# NADH dehydrogenase [ubiquinone] iron-sulfur protein 5 (NDUFS5), Felis catus [A0ABI8AEE7]

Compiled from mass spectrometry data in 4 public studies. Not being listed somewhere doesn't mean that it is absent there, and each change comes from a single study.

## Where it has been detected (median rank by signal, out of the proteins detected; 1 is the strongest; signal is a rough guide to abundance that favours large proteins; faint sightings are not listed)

- heart; rank 240 of 530 (1 study)
- brain; rank 400 of 1300 (1 study)
- renal medulla; rank 1400 of 2400 (1 study)
- oocytes; rank 1700 of 3200 (1 study)
- renal cortex; rank 1800 of 2600 (1 study)